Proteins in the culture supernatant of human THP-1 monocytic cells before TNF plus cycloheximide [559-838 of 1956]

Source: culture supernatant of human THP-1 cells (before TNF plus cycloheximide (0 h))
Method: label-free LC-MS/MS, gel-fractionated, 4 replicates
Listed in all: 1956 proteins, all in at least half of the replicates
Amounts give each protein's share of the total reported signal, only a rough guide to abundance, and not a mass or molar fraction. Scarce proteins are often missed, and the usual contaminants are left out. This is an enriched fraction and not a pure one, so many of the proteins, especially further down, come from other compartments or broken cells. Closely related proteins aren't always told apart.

TFG [Q92734]: 210 ppm, usual location: endoplasmic reticulum; RAB5C [P51148]: 210 ppm, usual location: cell membrane and early endosome membrane; LSM3 [P62310]: 210 ppm, detected in 3 of 4, usual location: nucleus; SNX3 [O60493]: 210 ppm, usual location: early endosome and cytoplasmic vesicle; PDLIM1 [O00151]: 210 ppm, usual location: cytoplasm and cytoskeleton; MCM5 [P33992]: 210 ppm, usual location: nucleus and chromosome; COPS3 [Q9UNS2]: 210 ppm, usual location: cytoplasm and nucleus; QSOX1 [O00391]: 210 ppm, usual location: Golgi and secreted; PLPBP [O94903]: 210 ppm; ZNF207 [O43670]: 210 ppm, usual location: nucleus and chromosome; HMGB2 [P26583]: 210 ppm, usual location: nucleus and chromosome; TIMM13 [Q9Y5L4]: 200 ppm, usual location: mitochondrion; SPATA31F1 [Q6ZU69]: 200 ppm, usual location: membrane; HSPG2 [P98160]: 200 ppm, usual location: secreted and extracellular space; MYCBP [Q99417]: 200 ppm, usual location: cytoplasm and nucleus; SEPHS1 [P49903]: 200 ppm, usual location: cell membrane and nucleus; CSRP1 [P21291]: 200 ppm, usual location: nucleus; RAB2A [P61019]: 200 ppm, usual location: endoplasmic reticulum and melanosome; PPP1R7 [Q15435]: 200 ppm, usual location: nucleus; TARS1 [P26639]: 200 ppm, usual location: cytoplasm; PPIL3 [Q9H2H8]: 200 ppm; AGT [P01019]: 200 ppm, usual location: secreted.
EIF4A2 [Q14240]: 200 ppm; ARCN1 [P48444]: 200 ppm, usual location: cytoplasm and Golgi; ACOT1 [Q86TX2]: 200 ppm, usual location: cytoplasm and cytosol; PSMC5 [P62195]: 200 ppm, usual location: cytoplasm and nucleus; PSMD8 [P48556]: 200 ppm; NUDC [Q9Y266]: 200 ppm, usual location: cytoplasm and cytoskeleton; NUDT3 [O95989]: 190 ppm, usual location: cytoplasm and nucleus; MFAP4 [P55083]: 190 ppm, usual location: secreted and extracellular space; AZGP1 [P25311]: 190 ppm, usual location: secreted; HIBCH [Q6NVY1]: 190 ppm, usual location: mitochondrion; TRMT112 [Q9UI30]: 190 ppm, usual location: nucleus and nucleoplasm; ASF1A [Q9Y294]: 190 ppm, usual location: nucleus and chromosome; CTSC [P53634]: 190 ppm, usual location: lysosome; CD81 [P60033]: 190 ppm, usual location: cell membrane and basolateral cell membrane; QDPR [P09417]: 190 ppm; IDE [P14735]: 190 ppm, usual location: cytoplasm and cytosol; ATP6V1G1 [O75348]: 190 ppm, usual location: apical cell membrane; HMGA1 [P17096]: 190 ppm, usual location: nucleus and chromosome; EWSR1 [Q01844]: 190 ppm, usual location: nucleus and cytoplasm; PSMC3 [P17980]: 190 ppm, usual location: cytoplasm and nucleus; VARS1 [P26640]: 190 ppm; DCXR [Q7Z4W1]: 190 ppm, usual location: membrane.
ETHE1 [O95571]: 190 ppm, usual location: cytoplasm and nucleus; PFDN6 [O15212]: 190 ppm; LRPPRC [P42704]: 190 ppm, usual location: mitochondrion and nucleus; RPS20 [P60866]: 180 ppm, detected in 3 of 4, usual location: cytoplasm; CRYZ [Q08257]: 180 ppm, usual location: cytoplasm; PAFAH1B3 [Q15102]: 180 ppm, usual location: cytoplasm; SEC13 [P55735]: 180 ppm, usual location: cytoplasmic vesicle and copii-coated vesicle membrane; MATR3 [P43243]: 180 ppm, usual location: nucleus; UBE2C [O00762]: 180 ppm; EIF4E [P06730]: 180 ppm, usual location: cytoplasm and p-body; MYG1 [Q9HB07]: 180 ppm, usual location: nucleus and nucleoplasm; RPS2 [P15880]: 180 ppm, usual location: cytoplasm and nucleus; COL5A1 [P20908]: 180 ppm, usual location: secreted and extracellular space; EPRS1 [P07814]: 180 ppm, usual location: cytoplasm and cytosol; FKBP4 [Q02790]: 180 ppm, usual location: cytoplasm and cytosol; BZW2 [Q9Y6E2]: 180 ppm, usual location: cytoplasm; PSMD6 [Q15008]: 180 ppm; ATP1B3 [P54709]: 180 ppm, usual location: apical cell membrane and basolateral cell membrane; CARHSP1 [Q9Y2V2]: 180 ppm, usual location: cytoplasm and p-body; ARG1 [P05089]: 180 ppm, usual location: cytoplasm and cytoplasmic granule; CTSB [P07858]: 180 ppm, usual location: lysosome and melanosome; ACY1 [Q03154]: 180 ppm, usual location: cytoplasm.
GAA [P10253]: 180 ppm, usual location: lysosome; HINT2 [Q9BX68]: 180 ppm, usual location: mitochondrion; RNASEH2B [Q5TBB1]: 180 ppm, usual location: nucleus; ACAA2 [P42765]: 180 ppm, usual location: mitochondrion; TXNRD1 [Q16881]: 180 ppm, usual location: cytoplasm and nucleus; AIMP1 [Q12904]: 180 ppm, usual location: nucleus and cytoplasm; PSMC4 [P43686]: 180 ppm, usual location: cytoplasm and nucleus; RAB14 [P61106]: 180 ppm, usual location: recycling endosome and early endosome membrane; ABHD14B [Q96IU4]: 180 ppm, usual location: cytoplasm and nucleus; CTSZ [Q9UBR2]: 180 ppm, usual location: lysosome; SEC22B [O75396]: 180 ppm, usual location: endoplasmic reticulum and Golgi; HSD17B10 [Q99714]: 180 ppm, usual location: mitochondrion; MCM4 [P33991]: 170 ppm, usual location: nucleus and chromosome; MRPL12 [P52815]: 170 ppm, usual location: mitochondrion; RPS13 [P62277]: 170 ppm, usual location: cytoplasm and nucleus; LGALS3BP [Q08380]: 170 ppm, usual location: secreted and extracellular space; RPL17 [P18621]: 170 ppm, usual location: cytoplasm; ARPC5L [Q9BPX5]: 170 ppm, usual location: cytoplasm and cytoskeleton; CLPP [Q16740]: 170 ppm, usual location: mitochondrion; PPP1CC [P36873]: 170 ppm, usual location: cytoplasm and nucleus; NHERF1 [O14745]: 170 ppm, usual location: cytoplasm and apical cell membrane; DDX46 [Q7L014]: 170 ppm, detected in 2 of 4, usual location: nucleus and cajal body.
PTGR1 [Q14914]: 170 ppm, usual location: cytoplasm; HARS1 [P12081]: 170 ppm, usual location: cytoplasm; NAA10 [P41227]: 170 ppm, usual location: cytoplasm and nucleus; CNPY3 [Q9BT09]: 170 ppm, usual location: endoplasmic reticulum; SFPQ [P23246]: 170 ppm, usual location: nucleus and cytoplasm; CAPNS1 [P04632]: 170 ppm, usual location: cytoplasm and cell membrane; UBE2V1 [Q13404]: 170 ppm, usual location: nucleus; GART [P22102]: 170 ppm; RNASE2 [P10153]: 160 ppm, usual location: lysosome and cytoplasmic granule; RANBP6 [O60518]: 160 ppm, detected in 2 of 4, usual location: cytoplasm and nucleus; ITGB1 [P05556]: 160 ppm, usual location: cell membrane and cell projection; SSRP1 [Q08945]: 160 ppm, usual location: nucleus and nucleolus; UCHL3 [P15374]: 160 ppm, usual location: cytoplasm; PODXL2 [Q9NZ53]: 160 ppm, usual location: membrane; PSMD13 [Q9UNM6]: 160 ppm; RPLP1 [P05386]: 160 ppm; MPO [P05164]: 160 ppm, usual location: lysosome; ECHDC1 [Q9NTX5]: 160 ppm, usual location: cytoplasm and cytosol; HERC5 [Q9UII4]: 160 ppm, usual location: cytoplasm and perinuclear region; LSM8 [O95777]: 160 ppm, usual location: nucleus; CBFB [Q13951]: 160 ppm, usual location: nucleus; ALDH1L2 [Q3SY69]: 160 ppm, detected in 2 of 4, usual location: mitochondrion.
SUMF2 [Q8NBJ7]: 160 ppm, usual location: endoplasmic reticulum; PSMD1 [Q99460]: 160 ppm; PSMD2 [Q13200]: 160 ppm; DUSP3 [P51452]: 160 ppm, usual location: nucleus and cytoplasm; IARS1 [P41252]: 160 ppm, usual location: cytoplasm and cytosol; DLD [P09622]: 160 ppm, usual location: mitochondrion and nucleus; SNX5 [Q9Y5X3]: 160 ppm, usual location: endosome and early endosome; SERPINB8 [P50452]: 160 ppm, usual location: cytoplasm; FSCN1 [Q16658]: 160 ppm, usual location: cytoplasm and cytosol; EIF3F [O00303]: 160 ppm, usual location: cytoplasm; SNRPA1 [P09661]: 160 ppm, usual location: nucleus; UGGT1 [Q9NYU2]: 150 ppm, usual location: endoplasmic reticulum; CSNK2A1/CSNK2A3 [P68400]: 150 ppm, usual location: nucleus; CPSF6 [Q16630]: 150 ppm, usual location: nucleus and nucleoplasm; SRP19 [P09132]: 150 ppm, usual location: cytoplasm and nucleus; CIAO1 [O76071]: 150 ppm, detected in 3 of 4, usual location: cytoplasm; PPP2R5C [Q13362]: 150 ppm, usual location: nucleus and chromosome; COPS8 [Q99627]: 150 ppm, usual location: cytoplasm and nucleus; NUP43 [Q8NFH3]: 150 ppm, usual location: chromosome and centromere; KHSRP [Q92945]: 150 ppm, usual location: nucleus and cytoplasm; MIA2/CTAGE6/CTAGE4/… [Q96PC5]: 150 ppm, detected in 2 of 4, usual location: endoplasmic reticulum; CDV3 [Q9UKY7]: 150 ppm, usual location: cytoplasm.
ARF6 [P62330]: 150 ppm, usual location: cytoplasm and cytosol; TCEA1 [P23193]: 150 ppm, usual location: nucleus; CTSL [P07711]: 150 ppm, usual location: lysosome and apical cell membrane; SHMT2 [P34897]: 150 ppm, usual location: mitochondrion and cytoplasm; CAPRIN1 [Q14444]: 150 ppm, usual location: cytoplasm and cytoplasmic ribonucleoprotein granule; NIPSNAP3A [Q9UFN0]: 150 ppm, usual location: cytoplasm and cytosol; BAX [Q07812]: 150 ppm, usual location: mitochondrion and cytoplasm; ASF1B [Q9NVP2]: 150 ppm, usual location: nucleus and cytoplasm; NIF3L1 [Q9GZT8]: 150 ppm, usual location: cytoplasm and nucleus; SRP9 [P49458]: 150 ppm, usual location: cytoplasm; TMPO [P42167]: 150 ppm, usual location: nucleus and cytoplasm; IMPDH2 [P12268]: 150 ppm, usual location: cytoplasm and nucleus; RPS3A [P61247]: 150 ppm, usual location: cytoplasm and nucleus; TPRKB [Q9Y3C4]: 150 ppm, usual location: cytoplasm and cytosol; GGACT [Q9BVM4]: 150 ppm; PSMD12 [O00232]: 150 ppm; IDH3A [P50213]: 150 ppm, usual location: mitochondrion; EIF3M [Q7L2H7]: 150 ppm, usual location: cytoplasm; RAN [P62826]: 150 ppm, usual location: nucleus and cytoplasm; LTA4H [P09960]: 150 ppm, usual location: cytoplasm; ARMT1 [Q9H993]: 150 ppm; SNRPG/SNRPGP15 [P62308]: 150 ppm, usual location: cytoplasm and cytosol.
DNAJC9 [Q8WXX5]: 150 ppm, usual location: nucleus and cytoplasm; IARS2 [Q9NSE4]: 150 ppm, usual location: mitochondrion; FERMT3 [Q86UX7]: 140 ppm, usual location: cell projection and podosome; FNTA [P49354]: 140 ppm; MAPK14 [Q16539]: 140 ppm, usual location: cytoplasm and nucleus; CIRBP [Q14011]: 140 ppm, usual location: nucleus and nucleoplasm; SAR1A [Q9NR31]: 140 ppm, usual location: endoplasmic reticulum and Golgi; POLE3 [Q9NRF9]: 140 ppm, usual location: nucleus; CDK6 [Q00534]: 140 ppm, usual location: cytoplasm and nucleus; RPL8 [P62917]: 140 ppm, usual location: cytoplasm; PITPNB [P48739]: 140 ppm, usual location: Golgi and endoplasmic reticulum; RPL6 [Q02878]: 140 ppm, usual location: cytoplasm and cytosol; ITPA [Q9BY32]: 140 ppm, usual location: cytoplasm; STIP1 [P31948]: 140 ppm, usual location: cytoplasm and nucleus; EMG1 [Q92979]: 140 ppm, usual location: nucleus and nucleolus; ETFA [P13804]: 140 ppm, usual location: mitochondrion; EIF2S3/EIF2S3B [P41091]: 140 ppm, usual location: cytoplasm and cytosol; COPB1 [P53618]: 140 ppm, usual location: cytoplasm and Golgi; RPS15A [P62244]: 140 ppm, detected in 3 of 4, usual location: cytoplasm and nucleus; RCN1 [Q15293]: 140 ppm, usual location: endoplasmic reticulum; EXOSC2 [Q13868]: 140 ppm, usual location: cytoplasm and nucleus; APOE [P02649]: 140 ppm, usual location: secreted and extracellular space.
PTER [Q96BW5]: 140 ppm, usual location: cytoplasm and cytosol; TNFAIP8L2 [Q6P589]: 140 ppm, detected in 3 of 4, usual location: cytoplasm and nucleus; SNRPF [P62306]: 140 ppm, usual location: cytoplasm and cytosol; NONO [Q15233]: 140 ppm, usual location: nucleus and nucleolus; KHDRBS1 [Q07666]: 140 ppm, usual location: nucleus and cytoplasm; DYNLRB1/DYNLRB2 [Q9NP97]: 140 ppm, usual location: cytoplasm and cytoskeleton; S100A6 [P06703]: 140 ppm, usual location: nucleus and cytoplasm; MAGOHB [Q96A72]: 140 ppm, usual location: nucleus; RPL3 [P39023]: 140 ppm, usual location: nucleus and nucleolus; TIPRL [O75663]: 140 ppm, usual location: cytoplasm; DNAH8 [Q96JB1]: 140 ppm, usual location: cytoplasm and cytoskeleton; PSME3 [P61289]: 140 ppm, usual location: nucleus and cytoplasm; SF3B6 [Q9Y3B4]: 140 ppm, usual location: nucleus; GNAI3 [P08754]: 140 ppm, usual location: cytoplasm and cell membrane; ELOC [Q15369]: 140 ppm, usual location: nucleus; NANS [Q9NR45]: 140 ppm; NAA50 [Q9GZZ1]: 140 ppm, usual location: cytoplasm and nucleus; ATXN10 [Q9UBB4]: 140 ppm, usual location: cytoplasm and perinuclear region; PPCS [Q9HAB8]: 130 ppm; BID [P55957]: 130 ppm, usual location: cytoplasm and mitochondrion; BTF3L4 [Q96K17]: 130 ppm, detected in 3 of 4; RPP30 [P78346]: 130 ppm, detected in 3 of 4, usual location: nucleus and nucleolus.
RPL21 [P46778]: 130 ppm, usual location: cytoplasm and cytosol; IPO7 [O95373]: 130 ppm, usual location: cytoplasm and nucleus; ELOB [Q15370]: 130 ppm, usual location: nucleus; DNAJC8 [O75937]: 130 ppm, usual location: nucleus; CHURC1 [Q8WUH1]: 130 ppm; HPF1 [Q9NWY4]: 130 ppm, usual location: chromosome and nucleus; KYNU [Q16719]: 130 ppm, detected in 3 of 4, usual location: cytoplasm and cytosol; MPST [P25325]: 130 ppm, detected in 3 of 4, usual location: cytoplasm and mitochondrion; EFTUD2 [Q15029]: 130 ppm, usual location: nucleus; PREP [P48147]: 130 ppm, usual location: cytoplasm; RCC1 [P18754]: 130 ppm, usual location: nucleus and chromosome; DR1 [Q01658]: 130 ppm, usual location: nucleus; SGTA [O43765]: 130 ppm, usual location: cytoplasm and nucleus; PURB [Q96QR8]: 130 ppm, usual location: nucleus; UBE2A [P49459]: 130 ppm, detected in 3 of 4, usual location: late endosome and lysosome; CCDC136 [Q96JN2]: 130 ppm, detected in 3 of 4, usual location: cytoplasmic vesicle and secretory vesicle; WDR82 [Q6UXN9]: 130 ppm, usual location: nucleus and chromosome; RPS6 [P62753]: 130 ppm, usual location: cytoplasm and nucleus; EIF4G1 [Q04637]: 130 ppm, usual location: cytoplasm and nucleus; COPB2 [P35606]: 130 ppm, usual location: cytoplasm and cytosol; RAP2B [P61225]: 130 ppm, usual location: recycling endosome membrane; PPP4C [P60510]: 130 ppm, usual location: cytoplasm and nucleus.
NQO1 [P15559]: 130 ppm, detected in 3 of 4, usual location: cytoplasm and cytosol; MCM7 [P33993]: 130 ppm, usual location: nucleus and chromosome; ATP1A1 [P05023]: 130 ppm, usual location: cell membrane and basolateral cell membrane; RPS18 [P62269]: 130 ppm, usual location: cytoplasm; GABARAP/GABARAPL1 [O95166]: 130 ppm, detected in 3 of 4, usual location: cytoplasmic vesicle and autophagosome membrane; RCN3 [Q96D15]: 130 ppm, usual location: endoplasmic reticulum; G6PD [P11413]: 130 ppm, usual location: cytoplasm and cytosol; LMNA [P02545]: 130 ppm, usual location: nucleus and nucleoplasm; EIF2S2 [P20042]: 130 ppm, usual location: cytoplasm and cytosol; ISYNA1 [Q9NPH2]: 130 ppm, usual location: cytoplasm; PSMD7 [P51665]: 120 ppm; CNDP2 [Q96KP4]: 120 ppm, usual location: cytoplasm; C2orf69 [Q8N8R5]: 120 ppm, detected in 2 of 4, usual location: mitochondrion; MACROH2A1 [O75367]: 120 ppm, usual location: nucleus and chromosome; PIN4 [Q9Y237]: 120 ppm, detected in 3 of 4, usual location: nucleus and nucleolus; ETF1 [P62495]: 120 ppm, usual location: cytoplasm; HPCAL1 [P37235]: 120 ppm, usual location: membrane; RAB1B [Q9H0U4]: 120 ppm, usual location: cytoplasm and membrane; EIF3E [P60228]: 120 ppm, usual location: cytoplasm and nucleus; SSR4 [P51571]: 120 ppm, usual location: endoplasmic reticulum; VAPA [Q9P0L0]: 120 ppm, usual location: endoplasmic reticulum and cell membrane; AK3 [Q9UIJ7]: 120 ppm, usual location: mitochondrion.
NAGK [Q9UJ70]: 120 ppm; PDIA4 [P13667]: 120 ppm, usual location: endoplasmic reticulum and melanosome; DDX39A [O00148]: 120 ppm, usual location: nucleus and cytoplasm; KIF5B [P33176]: 120 ppm, usual location: cytoplasm and cytoskeleton; DNAJA1 [P31689]: 120 ppm, usual location: membrane and cytoplasm; RNPEP [Q9H4A4]: 120 ppm, usual location: secreted; CRYZL1 [O95825]: 120 ppm, usual location: early endosome; CTPS1 [P17812]: 120 ppm, usual location: cytoplasm and cytosol; LGALS9/LGALS9C/LGALS9B [O00182]: 120 ppm, usual location: cytoplasm and nucleus; SRSF10 [O75494]: 120 ppm, usual location: nucleus and cytoplasm; AP1M1 [Q9BXS5]: 120 ppm, usual location: Golgi and cytoplasmic vesicle; MAPK1 [P28482]: 120 ppm, usual location: cytoplasm and cytoskeleton; EFHD2 [Q96C19]: 120 ppm, usual location: membrane raft; ADI1 [Q9BV57]: 120 ppm, usual location: cytoplasm and nucleus; KCNAB2 [Q13303]: 120 ppm, usual location: cytoplasm and membrane; TBCB [Q99426]: 120 ppm, detected in 3 of 4, usual location: cytoplasm and cytoskeleton; EIF5B [O60841]: 120 ppm, usual location: cytoplasm; THOC6 [Q86W42]: 120 ppm, usual location: nucleus; DSG2 [Q14126]: 120 ppm, usual location: cell membrane and cell junction; SNRNP200 [O75643]: 120 ppm, usual location: nucleus; PYGB [P11216]: 120 ppm; PDE6D [O43924]: 120 ppm, usual location: cytoplasm and cytosol.
HNRNPH3 [P31942]: 120 ppm, usual location: nucleus; ANXA1 [P04083]: 120 ppm, usual location: nucleus and cytoplasm; CDK2 [P24941]: 120 ppm, usual location: cytoplasm and cytoskeleton; RPL10/RPL10L [P27635]: 120 ppm, usual location: cytoplasm; LSM5 [Q9Y4Y9]: 120 ppm, usual location: nucleus; RHOG [P84095]: 120 ppm, usual location: cell membrane; UFM1 [P61960]: 120 ppm, detected in 3 of 4, usual location: nucleus and cytoplasm; AASDHPPT [Q9NRN7]: 120 ppm, usual location: cytoplasm and cytosol; APEH [P13798]: 120 ppm, usual location: cytoplasm; DARS1 [P14868]: 110 ppm, usual location: cytoplasm and cytosol; DIABLO [Q9NR28]: 110 ppm, usual location: mitochondrion and cytoplasm; PRPS2 [P11908]: 110 ppm; EIF3H [O15372]: 110 ppm, usual location: cytoplasm; FABP5 [Q01469]: 110 ppm, usual location: cytoplasm and nucleus; PRKACA [P17612]: 110 ppm, usual location: cytoplasm and cell membrane; POSTN [Q15063]: 110 ppm, usual location: Golgi and secreted.